**yvkB – Uncharacterized HTH-type transcriptional regulator YvkB, Bacillus subtilis [O34643]**

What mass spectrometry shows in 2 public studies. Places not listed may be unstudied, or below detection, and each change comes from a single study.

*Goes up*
  Bacillus subtilis cultures grown in LB medium at 37 °C; 15 min at 54 °C vs before heat shock, wild type: 11x (n=3)
  Bacillus subtilis cultures grown in LB medium at 37 °C; 30 min at 54 °C vs before heat shock, wild type: 7.1x (n=3)
  Bacillus subtilis cultures grown in LB medium at 37 °C; 60 min at 54 °C vs before heat shock, wild type: 20x (n=3)

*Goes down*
  Bacillus subtilis cultures grown in LB medium at 37 °C; ymcA deletion vs wild type, 60 min after shift to 54 °C: 6.7x (n=3)
  pellicle biofilm of Bacillus subtilis NCIB 3610; 20 h vs 8 h of biofilm growth: 1.8x (n=3)